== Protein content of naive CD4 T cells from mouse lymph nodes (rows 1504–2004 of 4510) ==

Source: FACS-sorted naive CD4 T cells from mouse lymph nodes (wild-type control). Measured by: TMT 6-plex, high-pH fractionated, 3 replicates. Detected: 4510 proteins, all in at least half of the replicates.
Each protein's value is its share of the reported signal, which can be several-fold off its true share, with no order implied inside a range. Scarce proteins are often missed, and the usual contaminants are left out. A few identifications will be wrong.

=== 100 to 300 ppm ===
Acetoacetyl-CoA synthetase (Aacs); Alanyl-tRNA editing protein Aarsd1 (Aarsd1); Phosphatidylserine lipase ABHD16A (Abhd16a); BRCA1-A complex subunit Abraxas 1 (Abraxas1); BRISC complex subunit Abraxas 2 (Abraxas2); 3-ketoacyl-CoA thiolase A, peroxisomal (Acaa1a/Acaa1b); Arf-GAP with coiled-coil, ANK repeat and PH domain-containing protein 2 (Acap2); Acetyl-CoA acetyltransferase, cytosolic (Acat2); Actin-related protein 8 (Actr8); Double-stranded RNA-specific adenosine deaminase (Adar); Activity-dependent neuroprotector homeobox protein (Adnp); 2-aminoethanethiol dioxygenase (Ado); ATPase family gene 2 protein homolog A (Afg2a); Mitochondrial inner membrane m-AAA protease component AFG3L2 (Afg3l2); Arf-GAP domain and FG repeat-containing protein 1 (Agfg1); Acylglycerol kinase, mitochondrial (Agk); S-adenosylhomocysteine hydrolase-like protein 1 (Ahcyl1).
AH receptor-interacting protein (Aip); A-kinase anchor protein 8-like (Akap8l); A-kinase anchor protein 9 (Akap9); Microtubule organization protein AKNA (Akna); Aldo-keto reductase family 1 member A1 (Akr1a1); Methylmalonate-semialdehyde/malonate-semialdehyde dehydrogenase [acylating], mitochondrial (Aldh6a1); Anaphase-promoting complex subunit 5 (Anapc5); Ankyrin repeat domain-containing protein 11 (Ankrd11); Ankyrin repeat domain-containing protein 17 (Ankrd17); AP-1 complex subunit gamma-like 2 (Ap1g2); AP-2 complex subunit sigma (Ap2s1); AP-3 complex subunit beta-1 (Ap3b1); Arf-GAP with Rho-GAP domain, ANK repeat and PH domain-containing protein 1 (Arap1); ADP-ribosylation factor 1 (Arf1/Arf3); Brefeldin A-inhibited guanine nucleotide-exchange protein 1 (Arfgef1); Rho GTPase-activating protein 27 (Arhgap27); Rho GDP-dissociation inhibitor 2 (Arhgdib).
E3 ubiquitin-protein ligase ARIH1 (Arih1); Beta-arrestin-2 (Arrb2); Arsenite methyltransferase (As3mt); Activating signal cointegrator 1 complex subunit 2 (Ascc2); ATPase family AAA domain-containing protein 2 (Atad2); Ubiquitin-like-conjugating enzyme ATG3 (Atg3); Ubiquitin-like modifier-activating enzyme ATG7 (Atg7); V-type proton ATPase subunit E 1 (Atp6v1e1); Cell death regulator Aven (Aven); Bromodomain adjacent to zinc finger domain protein 1A (Baz1a); Bromodomain-containing protein 4 (Brd4); Bromodomain-containing protein 8 (Brd8); BUD13 homolog (Bud13); Bystin (Bysl); C2 domain-containing protein 5 (C2cd5); Calumenin (Calu); Caprin-1 (Caprin1).
Caspase-3 (Casp3); E3 ubiquitin-protein ligase CBL-B (Cblb); E3 ubiquitin-protein ligase Hakai (Cbll1); Coiled-coil domain-containing protein 124 (Ccdc124); Coiled-coil domain-containing protein 137 (Ccdc137); Coiled-coil domain-containing protein 22 (Ccdc22); Coiled-coil domain-containing protein 71 (Ccdc71); Cerebral cavernous malformations protein 2 homolog (Ccm2); T-cell surface glycoprotein CD3 gamma chain (Cd3g); Complement decay-accelerating factor, GPI-anchored (Cd55); Cell division cycle-associated 7-like protein (Cdca7l); Cyclin-dependent kinase 9 (Cdk9); Protein CDV3 (Cdv3); Centromere protein C (Cenpc); Centrosome-associated protein CEP250 (Cep250); Choline dehydrogenase, mitochondrial (Chdh); Charged multivesicular body protein 2a (Chmp2a).
Corepressor interacting with RBPJ 1 (Cir1); Cytoskeleton-associated protein 5 (Ckap5); Clathrin interactor 1 (Clint1); Dual specificity protein kinase CLK3 (Clk3); Methylosome subunit pICln (Clns1a); Mitochondrial disaggregase (Clpb); Cytidine monophosphate-N-acetylneuraminic acid hydroxylase (Cmah); CCR4-NOT transcription complex subunit 6-like (Cnot6l); 2',3'-cyclic-nucleotide 3'-phosphodiesterase (Cnp); Oxygen-dependent coproporphyrinogen-III oxidase, mitochondrial (Cpox); Carnitine O-palmitoyltransferase 2, mitochondrial (Cpt2); Casein kinase II subunit alpha (Csnk2a1); Casein kinase II subunit alpha' (Csnk2a2); Casein kinase II subunit beta (Csnk2b); Cleavage stimulation factor subunit 2 (Cstf2); Cathepsin S (Ctss); Cytoplasmic tRNA 2-thiolation protein 2 (Ctu2).
Pre-mRNA-splicing factor CWC25 homolog (Cwc25); NADH-cytochrome b5 reductase 3 (Cyb5r3); Dolichyl-diphosphooligosaccharide--protein glycosyltransferase subunit DAD1 (Dad1); DAZ-associated protein 1 (Dazap1); Lariat debranching enzyme (Dbr1); Protein DDI1 homolog 2 (Ddi2); ATP-dependent RNA helicase DDX18 (Ddx18); ATP-dependent RNA helicase DDX19A (Ddx19a); Probable ATP-dependent RNA helicase DDX56 (Ddx56); Probable ATP-dependent RNA helicase DDX59 (Ddx59); Deformed epidermal autoregulatory factor 1 homolog (Deaf1); DENN domain-containing protein 10 (Dennd10); 7-dehydrocholesterol reductase (Dhcr7); Protein diaphanous homolog 2 (Diaph2); DIS3-like exonuclease 2 (Dis3l2); DmX-like protein 1 (Dmxl1); Deoxynucleotidyltransferase terminal-interacting protein 1 (Dnttip1).
Docking protein 2 (Dok2); Dipeptidyl peptidase 4 (Dpp4); Developmentally-regulated GTP-binding protein 1 (Drg1); Cytoplasmic dynein 1 light intermediate chain 1 (Dync1li1); Enhancer of mRNA-decapping protein 3 (Edc3); Polycomb protein EED (Eed); Histone-lysine N-methyltransferase EHMT2 (Ehmt2); Translation initiation factor eIF2B subunit delta (Eif2b4); Eukaryotic translation initiation factor 4 gamma 3 (Eif4g3); Eukaryotic translation initiation factor 5A-1 (Eif5a); ETS-related transcription factor Elf-1 (Elf1); Engulfment and cell motility protein 2 (Elmo2); Elongator complex protein 3 (Elp3); ER membrane protein complex subunit 2 (Emc2); General transcription and DNA repair factor IIH helicase/translocase subunit XPB (Ercc3); ERO1-like protein alpha (Ero1a); Endoplasmic reticulum resident protein 44 (Erp44).
Protein C-ets-1 (Ets1); RNA-binding protein EWS (Ewsr1); Exocyst complex component 1 (Exoc1); Exocyst complex component 4 (Exoc4); Exocyst complex component 5 (Exoc5); Nuclease EXOG, mitochondrial (Exog); Exosome complex component RRP41 (Exosc4); Exosome complex component RRP45 (Exosc9); Fatty-acid amide hydrolase 1 (Faah); Fas apoptotic inhibitory molecule 1 (Faim); Protein FAM114A2 (Fam114a2); F-box/WD repeat-containing protein 11 (Fbxw11); Flap endonuclease 1 (Fen1); pre-rRNA 2'-O-ribose RNA methyltransferase FTSJ3 (Ftsj3); RNA-binding protein FXR1 (Fxr1); GA-binding protein alpha chain (Gabpa); Trans-acting T-cell-specific transcription factor GATA-3 (Gata3).
Transcriptional repressor p66 alpha (Gatad2a); Transcriptional repressor p66-beta (Gatad2b); 1,4-alpha-glucan-branching enzyme (Gbe1); FAD-linked sulfhydryl oxidase ALR (Gfer); Elongation factor G, mitochondrial (Gfm1); Ribosome-releasing factor 2, mitochondrial (Gfm2); Glutamine--fructose-6-phosphate aminotransferase [isomerizing] 1 (Gfpt1); Glucocorticoid modulatory element-binding protein 2 (Gmeb2); Guanine nucleotide-binding protein subunit alpha-13 (Gna13); Guanine nucleotide-binding protein-like 1 (Gnl1); Guanine nucleotide-binding protein-like 3-like protein (Gnl3l); Golgin subfamily A member 2 (Golga2); Golgi phosphoprotein 3 (Golph3); Golgi SNAP receptor complex member 2 (Gosr2); Glyoxylate reductase/hydroxypyruvate reductase (Grhpr); Gasdermin-D (Gsdmd); Glutathione synthetase (Gss).
Glutathione S-transferase P 1 (Gstp1); Transcription initiation factor IIB (Gtf2b); General transcription factor 3C polypeptide 2 (Gtf3c2); General transcription factor 3C polypeptide 4 (Gtf3c4); GDH/6PGL endoplasmic bifunctional protein (H6pd); Histidine--tRNA ligase, mitochondrial (Hars2); Holocytochrome c-type synthase (Hccs); Histone deacetylase 3 (Hdac3); Histone deacetylase 4 (Hdac4); Histone deacetylase 7 (Hdac7); Probable E3 ubiquitin-protein ligase HERC4 (Herc4); Protein HEXIM1 (Hexim1); Hepatocyte growth factor-regulated tyrosine kinase substrate (Hgs); Transcription factor HIVEP2 (Hivep2); Signal peptide peptidase (Hm13); High mobility group protein HMG-I/HMG-Y (Hmga1); Hippocalcin-like protein 1 (Hpcal1/Hpca).
Huntingtin (Htt); Inhibitor of nuclear factor kappa-B kinase subunit epsilon (Ikbke); U3 small nucleolar ribonucleoprotein protein IMP4 (Imp4); Integrator complex subunit 2 (Ints2); Integrator complex subunit 3 (Ints3); Integrator complex subunit 4 (Ints4); Iron-sulfur cluster assembly 2 homolog, mitochondrial (Isca2); Integrin alpha-6 (Itga6); E3 ubiquitin-protein ligase Jade-2 (Jade2); Tyrosine-protein kinase JAK3 (Jak3); Histone acetyltransferase KAT6A (Kat6a); Histone acetyltransferase KAT7 (Kat7); Kelch-like ECH-associated protein 1 (Keap1); Kinesin-like protein KIF21B (Kif21b); Krueppel-like factor 13 (Klf13); Histone-lysine N-methyltransferase 2A (Kmt2a); Histone-lysine N-methyltransferase 2B (Kmt2b).
Histone-lysine N-methyltransferase 2D (Kmt2d); Importin subunit alpha-5 (Kpna1); Protein KRI1 homolog (Kri1); Endoribonuclease LACTB2 (Lactb2); Ladinin-1 (Lad1); Cytosol aminopeptidase (Lap3); La-related protein 4 (Larp4); Leukocyte receptor cluster member 8 homolog (Leng8); Leucine-rich repeat-containing protein 40 (Lrrc40); U6 snRNA-associated Sm-like protein LSm4 (Lsm4); Lysozyme C-1 (Lyz1/Lyz2); Mitotic spindle assembly checkpoint protein MAD2A (Mad2l1); Mannosyl-oligosaccharide 1,2-alpha-mannosidase IA (Man1a1); Dual specificity mitogen-activated protein kinase kinase 2 (Map2k2); Mitogen-activated protein kinase kinase kinase 2 (Map3k2); Microtubule-associated protein 4 (Map4); Serine/threonine-protein kinase MARK2 (Mark2).
Microtubule-associated serine/threonine-protein kinase 3 (Mast3); Germinal-center associated nuclear protein (Mcm3ap); Methionine aminopeptidase 1 (Metap1); N(6)-adenosine-methyltransferase non-catalytic subunit METTL14 (Mettl14); Mitofusin-2 (Mfn2); Major facilitator superfamily domain-containing protein 10 (Mfsd10); Malectin (Mlec); MMS19 nucleotide excision repair protein homolog (Mms19); MOB kinase activator 3A (Mob3a); MOB-like protein phocein (Mob4); Protein MON2 homolog (Mon2); 55 kDa erythrocyte membrane protein (Mpp1); Double-strand break repair protein MRE11 (Mre11); Large ribosomal subunit protein mL37 (Mrpl37); Large ribosomal subunit protein mL39 (Mrpl39); Large ribosomal subunit protein mL62 (Mrpl58); Large ribosomal subunit protein bL9m (Mrpl9).
Mitochondrial peptide methionine sulfoxide reductase (Msra); Metastasis-associated protein MTA3 (Mta3); Myotubularin-related protein 12 (Mtmr12); Phosphatidylinositol-3,5-bisphosphate 3-phosphatase MTMR3 (Mtmr3); Serine/threonine-protein kinase mTOR (Mtor); NEDD8-activating enzyme E1 regulatory subunit (Nae1); Nucleosome assembly protein 1-like 4 (Nap1l4); Nuclear cap-binding protein subunit 1 (Ncbp1); Nuclear cap-binding protein subunit 2 (Ncbp2); Nuclear receptor coactivator 2 (Ncoa2); Nuclear receptor coactivator 3 (Ncoa3); Nicastrin (Ncstn); NADH dehydrogenase [ubiquinone] 1 alpha subcomplex subunit 10, mitochondrial (Ndufa10); NADH dehydrogenase [ubiquinone] iron-sulfur protein 8, mitochondrial (Ndufs8); Adaptin ear-binding coat-associated protein 2 (Necap2); Merlin (Nf2); Nuclear factor of activated T-cells, cytoplasmic 1 (Nfatc1).
Nuclear factor related to kappa-B-binding protein (Nfrkb); NHL repeat-containing protein 2 (Nhlrc2); NIF3-like protein 1 (Nif3l1); MKI67 FHA domain-interacting nucleolar phosphoprotein (Nifk); Ninein (Nin); Protein NipSnap homolog 1 (Nipsnap1); NLR family member X1 (Nlrx1); RNA-binding protein NOB1 (Nob1); Nucleolar protein 8 (Nol8); BOS complex subunit NOMO1 (Nomo1); Nucleolar protein 14 (Nop14); 28S rRNA (cytosine-C(5))-methyltransferase (Nop2); Nuclear protein localization protein 4 homolog (Nploc4); Histone-lysine N-methyltransferase, H3 lysine-36 specific (Nsd1); Sterol-4-alpha-carboxylate 3-dehydrogenase, decarboxylating (Nsdhl); 7-methylguanosine phosphate-specific 5'-nucleotidase (Nt5c3b); 5'-nucleotidase (Nt5e).
Protein N-terminal asparagine amidohydrolase (Ntan1); Cytosolic Fe-S cluster assembly factor NUBP2 (Nubp2); Ornithine aminotransferase, mitochondrial (Oat); Outer dense fiber protein 2 (Odf2); Protein O-GlcNAcase (Oga); Opioid growth factor receptor (Ogfr); Oxysterol-binding protein-related protein 8 (Osbpl8); Ubiquitin thioesterase OTUB1 (Otub1); OTU domain-containing protein 4 (Otud4); T-cell receptor beta chain V region E1 (P04214); Polyadenylate-binding protein 2 (Pabpn1); Protein kinase C and casein kinase substrate in neurons protein 1 (Pacsin1); Protein-arginine deiminase type-2 (Padi2); Poly(A)-specific ribonuclease PARN (Parn); Propionyl-CoA carboxylase beta chain, mitochondrial (Pccb); Programmed cell death protein 10 (Pdcd10); Pyruvate dehydrogenase protein X component, mitochondrial (Pdhx).
Protein disulfide-isomerase A4 (Pdia4); [Pyruvate dehydrogenase (acetyl-transferring)] kinase isozyme 3, mitochondrial (Pdk3); Pyridoxal kinase (Pdxk); Platelet endothelial cell adhesion molecule (Pecam1); Membrane-associated progesterone receptor component 1 (Pgrmc1); 14 kDa phosphohistidine phosphatase (Phpt1); Phosphatidylinositol-binding clathrin assembly protein (Picalm); GPI-anchor transamidase component PIGS (Pigs); GPI-anchor transamidase component PIGT (Pigt); Phosphoinositide 3-kinase regulatory subunit 4 (Pik3r4); Presequence protease, mitochondrial (Pitrm1); Serine/threonine-protein kinase N1 (Pkn1); Pleckstrin homology domain-containing family F member 2 (Plekhf2); Pleckstrin homology domain-containing family O member 2 (Plekho2); Perilipin-3 (Plin3); Phosphomannomutase 2 (Pmm2); RNA-binding protein PNO1 (Pno1).
Polymerase delta-interacting protein 2 (Poldip2); DNA-directed RNA polymerase I subunit RPA1 (Polr1a); DNA-directed RNA polymerase I subunit RPA34 (Polr1g); DNA-directed RNA polymerases I, II, and III subunit RPABC1 (Polr2e); DNA-directed RNA polymerases I, II, and III subunit RPABC3 (Polr2h); DNA-directed RNA polymerase III subunit RPC3 (Polr3c); Protein phosphatase 1A (Ppm1a); Protein phosphatase 1H (Ppm1h); Protein phosphatase 1 regulatory subunit 12C (Ppp1r12c); Protein phosphatase 1 regulatory subunit 21 (Ppp1r21); Protein phosphatase 1 regulatory subunit 7 (Ppp1r7); Neurabin-2 (Ppp1r9b); Serine/threonine-protein phosphatase 5 (Ppp5c); Serine/threonine-protein phosphatase 6 regulatory subunit 3 (Ppp6r3); Polyglutamine-binding protein 1 (Pqbp1); Peroxiredoxin-5, mitochondrial (Prdx5); Peroxiredoxin-6 (Prdx6).
Phosphatidylinositol 3,4,5-trisphosphate-dependent Rac exchanger 1 protein (Prex1); cAMP-dependent protein kinase catalytic subunit beta (Prkacb); Pre-mRNA-splicing factor 38A (Prpf38a); PH and SEC7 domain-containing protein 4 (Psd4); Proteasome subunit alpha type-5 (Psma5); Proteasome subunit beta type-6 (Psmb6); 26S proteasome non-ATPase regulatory subunit 8 (Psmd8); 26S proteasome non-ATPase regulatory subunit 9 (Psmd9); Proteasome assembly chaperone 1 (Psmg1); Phosphoserine phosphatase (Psph); Tyrosine-protein phosphatase non-receptor type 12 (Ptpn12); Tyrosine-protein phosphatase non-receptor type 7 (Ptpn7); Transcriptional regulator protein Pur-beta (Purb); Periodic tryptophan protein 2 homolog (Pwp2); Rab11 family-interacting protein 1 (Rab11fip1); Ras-related protein Rab-2B (Rab2b/Rab2a); Rab3 GTPase-activating protein catalytic subunit (Rab3gap1).
Ras-related protein Rab-4B (Rab4b); Ras-related protein Rab-8B (Rab8b); Rab GTPase-binding effector protein 2 (Rabep2); Rab GTPase-activating protein 1 (Rabgap1); Retinoic acid-induced protein 1 (Rai1); Ran-binding protein 10 (Ranbp10); Ran GTPase-activating protein 1 (Rangap1); Ras-related protein Rap-2b (Rap2b/Rap2c/Rap2a); RasGAP-activating-like protein 1 (Rasal1); Putative RNA-binding protein 15B (Rbm15b); Probable RNA-binding protein 19 (Rbm19); RNA-binding protein 28 (Rbm28); RNA-binding protein 4B (Rbm4b); Recombining binding protein suppressor of hairless (Rbpj); Retinol dehydrogenase 14 (Rdh14); ATP-dependent DNA helicase Q1 (Recql); RalBP1-associated Eps domain-containing protein 1 (Reps1).
Replication factor C subunit 2 (Rfc2); Raftlin (Rftn1); Regulator of G-protein signaling 14 (Rgs14); Chaperone Ric-8A (Ric8a); Ras and Rab interactor 3 (Rin3); Ribonuclease H2 subunit B (Rnaseh2b); E3 ubiquitin-protein ligase RING2 (Rnf2); Aminopeptidase B (Rnpep); Rho-associated protein kinase 2 (Rock2); Replication protein A 70 kDa DNA-binding subunit (Rpa1); Ribosome production factor 2 homolog (Rpf2); Ribose-5-phosphate isomerase (Rpia); Large ribosomal subunit protein uL5 (Rpl11); Large ribosomal subunit protein uL22 (Rpl17); Large ribosomal subunit protein eL33 (Rpl35a); Small ribosomal subunit protein uS19 (Rps15); Small ribosomal subunit protein eS17 (Rps17).
Small ribosomal subunit protein eS21 (Rps21); Small ribosomal subunit protein uS14 (Rps29); Ribosomal protein S6 kinase alpha-4 (Rps6ka4); Ribosomal protein S6 kinase alpha-5 (Rps6ka5); Pseudouridylate synthase RPUSD4, mitochondrial (Rpusd4); Ribosomal RNA processing protein 1 homolog A (Rrp1); RNA-splicing ligase RtcB homolog (Rtcb); RNA polymerase-associated protein RTF1 homolog (Rtf1); RuvB-like 1 (Ruvbl1); Store-operated calcium entry-associated regulatory factor (Saraf); SAP domain-containing ribonucleoprotein (Sarnp); Ribosome maturation protein SBDS (Sbds); SR-related and CTD-associated factor 8 (Scaf8); Sec1 family domain-containing protein 1 (Scfd1); Selenocysteine lyase (Scly); Protein scribble homolog (Scrib); SCY1-like protein 2 (Scyl2).
Vesicle-trafficking protein SEC22b (Sec22b); Translocation protein SEC62 (Sec62); Translocation protein SEC63 homolog (Sec63); Sentrin-specific protease 1 (Senp1); Histone-lysine N-methyltransferase SETD2 (Setd2); NAD-dependent protein deacetylase sirtuin-2 (Sirt2); Mitochondrial glutamate carrier 1 (Slc25a22); ADP/ATP translocase 1 (Slc25a4); Amino acid transporter heavy chain SLC3A2 (Slc3a2); Anion exchange protein 2 (Slc4a2); Ribosome biogenesis protein SLX9 homolog (Slx9); SWI/SNF-related matrix-associated actin-dependent regulator of chromatin subfamily D member 1 (Smarcd1); Structural maintenance of chromosomes protein 4 (Smc4); Telomerase-binding protein EST1A (Smg6); Sphingomyelin phosphodiesterase 4 (Smpd4); Smad nuclear-interacting protein 1 (Snip1); U5 small nuclear ribonucleoprotein 40 kDa protein (Snrnp40).
U1 small nuclear ribonucleoprotein A (Snrpa); Small nuclear ribonucleoprotein-associated protein B (Snrpb/Snrpn); Sorting nexin-12 (Snx12); Superoxide dismutase [Cu-Zn] (Sod1); C-Jun-amino-terminal kinase-interacting protein 4 (Spag9); Leukosialin (Spn); 28S rRNA (uridine-N(3))-methyltransferase (Spout1); Sorcin (Sri); SRSF protein kinase 2 (Srpk2); Translocon-associated protein subunit delta (Ssr4); StAR-related lipid transfer protein 3 (Stard3); Serine/threonine-protein kinase 38 (Stk38); Stomatin-like protein 2, mitochondrial (Stoml2); Spermatid perinuclear RNA-binding protein (Strbp); Striatin-4 (Strn4); Syntaxin-6 (Stx6); Syntaxin-8 (Stx8).
Syntaxin-binding protein 3 (Stxbp3); Succinate--CoA ligase [GDP-forming] subunit beta, mitochondrial (Suclg2); SURP and G-patch domain-containing protein 1 (Sugp1); Protein SGT1 homolog (Sugt1); ATP-dependent RNA helicase SUPV3L1, mitochondrial (Supv3l1); Surfeit locus protein 6 (Surf6); Synergin gamma (Synrg); Transcription initiation factor TFIID subunit 5 (Taf5); TAF5-like RNA polymerase II p300/CBP-associated factor-associated factor 65 kDa subunit 5L (Taf5l); Transcription initiation factor TFIID subunit 6 (Taf6); TAF6-like RNA polymerase II p300/CBP-associated factor-associated factor 65 kDa subunit 6L (Taf6l); Phosphatidate cytidylyltransferase, mitochondrial (Tamm41); Serine/threonine-protein kinase TAO3 (Taok3); Threonine--tRNA ligase, mitochondrial (Tars2); Protein TASOR (Tasor); Tubulin-folding cofactor B (Tbcb); Serine/threonine-protein kinase TBK1 (Tbk1).
FAST kinase domain-containing protein 4 (Tbrg4); Transcription factor 20 (Tcf20); Tyrosyl-DNA phosphodiesterase 1 (Tdp1); Telomeric repeat-binding factor 2 (Terf2); Transcription factor A, mitochondrial (Tfam); THO complex subunit 5 homolog (Thoc5); Cytotoxic granule associated RNA binding protein TIA1 (Tia1); Transducin-like enhancer protein 3 (Tle3); Transmembrane 9 superfamily member 2 (Tm9sf2); Transmembrane emp24 domain-containing protein 2 (Tmed2); Transmembrane emp24 domain-containing protein 9 (Tmed9); Transmembrane protein 11, mitochondrial (Tmem11); Tumor necrosis factor alpha-induced protein 8-like protein 2 (Tnfaip8l2); Traf2 and NCK-interacting protein kinase (Tnik); Transportin-3 (Tnpo3); Trinucleotide repeat-containing gene 6B protein (Tnrc6b); Torsin-1A-interacting protein 1 (Tor1aip1).
TP53-binding protein 1 (Tp53bp1); Triosephosphate isomerase (Tpi1); E3 ubiquitin-protein ligase TRIM34A (Trim34a); E3 ubiquitin-protein ligase TRIM56 (Trim56); E3 ubiquitin-protein ligase TRIM65 (Trim65); Translin (Tsn); Translocator protein (Tspo); Transcription termination factor 1 (Ttf1); Speckle targeted PIP5K1A-regulated poly(A) polymerase (Tut1); Terminal uridylyltransferase 4 (Tut4); Ubiquitin-conjugating enzyme E2 Z (Ube2z); Ubiquitin-like domain-containing CTD phosphatase 1 (Ublcp1); UBX domain-containing protein 1 (Ubxn1); Uridine-cytidine kinase-like 1 (Uckl1); Ubiquitin recognition factor in ER-associated degradation protein 1 (Ufd1); UTP--glucose-1-phosphate uridylyltransferase (Ugp2); BRCA1-A complex subunit RAP80 (Uimc1).
Cytochrome b-c1 complex subunit Rieske, mitochondrial (Uqcrfs1); Nucleolar pre-ribosomal-associated protein 1 (Urb1); Ubiquitin carboxyl-terminal hydrolase 14 (Usp14); Ubiquitin carboxyl-terminal hydrolase 15 (Usp15); Ubiquitin carboxyl-terminal hydrolase 48 (Usp48); Ubiquitin carboxyl-terminal hydrolase 8 (Usp8); U3 small nucleolar RNA-associated protein 14 homolog A (Utp14a); U3 small nucleolar RNA-associated protein 18 homolog (Utp18); U3 small nucleolar RNA-associated protein 25 homolog (Utp25); Something about silencing protein 10 (Utp3); U3 small nucleolar RNA-associated protein 4 homolog (Utp4); U3 small nucleolar RNA-associated protein 6 homolog (Utp6); UV radiation resistance-associated protein (Uvrag); Vesicle-associated membrane protein 7 (Vamp7); Vesicle-associated membrane protein-associated protein A (Vapa); Vesicle-associated membrane protein-associated protein B (Vapb); Spermatogenesis-defective protein 39 homolog (Vipas39).
VPS35 endosomal protein-sorting factor-like (Vps35l); Vacuolar protein sorting-associated protein 51 homolog (Vps51); Serine/threonine-protein kinase VRK1 (Vrk1); Vesicle transport through interaction with t-SNAREs homolog 1B (Vti1b); von Willebrand factor A domain-containing protein 8 (Vwa8); Tryptophan--tRNA ligase, cytoplasmic (Wars1); WASH complex subunit 5 (Washc5); WD repeat-containing protein 11 (Wdr11); Ribosome biogenesis protein WDR12 (Wdr12); WD repeat-containing protein 43 (Wdr43); Protein Wiz (Wiz); ATPase WRNIP1 (Wrnip1); YTH domain-containing protein 1 (Ythdc1); 3'-5' RNA helicase YTHDC2 (Ythdc2); YTH domain-containing family protein 2 (Ythdf2); 14-3-3 protein gamma (Ywhag); 14-3-3 protein eta (Ywhah).
Zinc finger CCCH domain-containing protein 4 (Zc3h4); Zinc finger CCHC domain-containing protein 8 (Zcchc8); Zinc finger matrin-type protein 2 (Zmat2); Zinc finger MYM-type protein 2 (Zmym2); Zinc finger MYND domain-containing protein 11 (Zmynd11); Zinc finger protein 800 (Znf800); Zinc finger protein 865 (Znf865); NFX1-type zinc finger-containing protein 1 (Znfx1).